# GSTF9 – Glutathione S-transferase F9 in Arabidopsis thaliana [O80852]

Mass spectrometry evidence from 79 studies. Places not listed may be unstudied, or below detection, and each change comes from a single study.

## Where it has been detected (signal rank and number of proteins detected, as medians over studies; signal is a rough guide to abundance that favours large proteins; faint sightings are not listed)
- root — #31 of 4800 (7 studies, 8 to 150)
- whole plant — #41 of 4600 (5 studies, 12 to 200)
- shoot — #120 of 4100 (6 studies, 58 to 290)
- seedling — #130 of 3800 (20 studies, middle half 98 to 210)
- rosette — #130 of 3100 (4 studies, 67 to 210)
- leaf — #110 of 2300 (16 studies, middle half 76 to 240)
- seedling (Arabidopsis thaliana with Actinacidiphila cocklensis) — #110 of 2400 (1 study)
- seedling (Arabidopsis thaliana with Actinacidiphila bryophytorum) — #120 of 2400 (1 study)
- cultured cells — #210 of 3500 (3 studies, 210 to 410)
- leaf trichomes — #120 of 940 (1 study)
- leaf epidermis — #490 of 3700 (1 study)
- seed — #370 of 1400 (3 studies, 300 to 880)
- leaf epidermis (Arabidopsis thaliana with Fusarium graminearum) — #600 of 3600 (1 study)
- dry seed — #540 of 2800 (1 study)
- cell suspension culture — #1100 of 4800 (1 study)

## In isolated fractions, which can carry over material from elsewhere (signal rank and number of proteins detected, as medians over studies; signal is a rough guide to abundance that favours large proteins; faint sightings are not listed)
- hypocotyl, cytosol — #120 of 2900 (1 study)
- cell suspension culture, soluble fraction — #310 of 6000 (1 study)
- leaf, Golgi apparatus — #110 of 730 (1 study)
- leaf, membranes — #200 of 2000 (2 studies, 200 to 210)
- leaf, ammonium sulfate fraction — #180 of 1300 (1 study)
- leaf, apoplastic fluid — #210 of 1300 (1 study)
- leaf apoplast, apoplastic fluid (Arabidopsis thaliana with Albugo laibachii) — #280 of 2000 (1 study)
- leaf apoplast, apoplastic fluid (Arabidopsis thaliana with Albugo candida) — #360 of 2000 (1 study)
- leaf, thylakoid membranes — #360 of 2000 (1 study)
- hypocotyl, membranes — #260 of 910 (1 study)
- cotyledon, soluble fraction — #400 of 1800 (1 study)
- leaf apoplast, apoplastic fluid — #420 of 1800 (1 study)
- leaf nuclei, nuclear extract — #420 of 1600 (1 study)
- seed, monosomes — #870 of 6300 (1 study)
- root, plasma membrane — #760 of 4800 (1 study)
- seed, polysomes — #1100 of 6400 (1 study)

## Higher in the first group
- chromatin-enriched fraction of 5-day-old etiolated Arabidopsis thaliana Col-0 seedling shoots | jasmonic acid vs control medium | 6.8× (n=2)
- chromatin-enriched fraction of 5-day-old etiolated Arabidopsis thaliana Col-0 seedling shoots | low phosphate with jasmonic acid vs control medium | 12× (n=3)
- leaves of 5-week-old Arabidopsis thaliana Col-0 plants | 8 h high light vs normal light | 2× (n=4)
- apoplastic cell wall-associated proteins extracted with CaCl2 from rosettes of Arabidopsis thaliana accession Col-0 | cold acclimation vs non-acclimated | 2.5× (n=4)
- seeds of Arabidopsis thaliana Col-0 | 26 h vs 6 h after imbibition | 2.3× (n=3)
- seeds of Arabidopsis thaliana Col-0 | 48 h vs 26 h after imbibition | 1.8× (n=3)
- seeds of Arabidopsis thaliana accession Col-0 | imbibed (48 h) vs freshly harvested seeds, polysomal fraction | 11× (n=3)
- whole seedlings of Arabidopsis thaliana Col-0 grown 3 days in the dark | 96 h white light vs 0 h (etiolated) | 1.7× (n=3)
- whole Arabidopsis thaliana plants | var1-1 mutant vs wild type, under cold stress at 12 °C | 1.8× (n=3)
- Arabidopsis thaliana cell suspension cultures | light-grown vs dark-grown | 2.6× (n=4)

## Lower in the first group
- Arabidopsis thaliana suspension cell cultures | phosphate vs phosphate-starved | 2.3× (n=4)
- Arabidopsis thaliana suspension cell cultures | phosphate vs phosphite | 1.5× (n=4)

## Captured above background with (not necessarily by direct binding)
- streptavidin-enriched biotinylated proteins from aerial parts of estradiol-induced transgenic Arabidopsis thaliana plants | MKK2-TurboID pull-down vs TurboID alone | 7.3× (n=3)
- GFP-trap pull-downs from rosette leaves of Arabidopsis thaliana 6 h after Pf0-1 avrRps4 infiltration | YFP-PAD4 pull-down vs YFP alone | 2.4× (n=4)
- formaldehyde-crosslinked seedlings of Arabidopsis thaliana, snRNA pull-downs with biotinylated antisense oligonucleotides | U1 snRNA pull-down vs lacZ control oligonucleotide | quantified only in U1 snRNA (n=3)
- streptavidin pull-downs from 7-day-old Arabidopsis thaliana seedlings expressing TurboID-Venus-ROP6 vs streptavidin pull-downs from 7-day-old Arabidopsis thaliana seedlings expressing TurboID-YFP | TurboID-ROP6 pull-down vs TurboID-YFP alone, both mock-treated | 6× (n=3)
- anti-GFP pull-downs from 3-week-old Arabidopsis thaliana plants | AtMC3-GFP pull-down vs wild-type (no GFP) pull-down, both well-watered | 3.1× (n=4)

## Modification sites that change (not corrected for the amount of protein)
- K36 ubiquitination (K-ε-GG) (O80852): 10-day-old Arabidopsis thaliana seedlings | dexamethasone (10 µM, 6 h, VND7 induction) vs mock, in VND7-VP16-GR line | 1.6× lower (n=4)
- K40 ubiquitination (K-ε-GG) (O80852): 10-day-old Arabidopsis thaliana seedlings | dexamethasone (10 µM, 6 h, VND7 induction) vs mock, in VND7-VP16-GR line | 5.8× lower (n=4)
- K87 ubiquitination (K-ε-GG) (O80852): 10-day-old Arabidopsis thaliana seedlings | dexamethasone (10 µM, 6 h, VND7 induction) vs mock, in VND7-VP16-GR line | 1.9× lower (n=4)